Title: Canis lupus Phosphoenolpyruvate carboxykinase 2, mitochondrial (PCK2)

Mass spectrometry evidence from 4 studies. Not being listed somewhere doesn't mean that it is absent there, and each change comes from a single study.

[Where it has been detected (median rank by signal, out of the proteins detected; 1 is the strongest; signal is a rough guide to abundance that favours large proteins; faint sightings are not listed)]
MDCK cells (Canis lupus familiaris with Influenza A virus) | rank 470 of 1300 (1 study)
SI-6 cells (Canis lupus familiaris with Influenza A virus) | rank 590 of 1300 (1 study)
mammary tumor | rank 810 of 2000 (1 study)
endothelial colony-forming cells | rank 2600 of 7200 (1 study)

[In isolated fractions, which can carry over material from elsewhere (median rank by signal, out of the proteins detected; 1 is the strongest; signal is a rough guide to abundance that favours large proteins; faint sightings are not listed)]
jejunum, mucus | rank 400 of 3500 (1 study)
duodenum, mucus | rank 420 of 3300 (1 study)
ileum, mucus | rank 530 of 3100 (1 study)
distal colon, mucus | rank 900 of 3600 (1 study)
proximal colon, mucus | rank 880 of 3200 (1 study)